**Methanococcus maripaludis MMP1288 (Anhydromevalonate phosphate decarboxylase) [Q6LXR1]**

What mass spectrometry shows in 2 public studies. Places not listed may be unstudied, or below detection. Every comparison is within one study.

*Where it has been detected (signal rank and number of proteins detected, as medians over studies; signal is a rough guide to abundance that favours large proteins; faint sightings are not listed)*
• cultured cells: no. 420 of 1200 (2 studies, 340 to 500)
• cultured cells (Methanococcus maripaludis with Desulfovibrio vulgaris): no. 1500 of 3000 (1 study)

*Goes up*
• HR2 coculture sample 300 vs ancestral coculture — syntrophic coculture of Methanococcus maripaludis and Desulfovibrio vulgaris — 1.9x (n=5)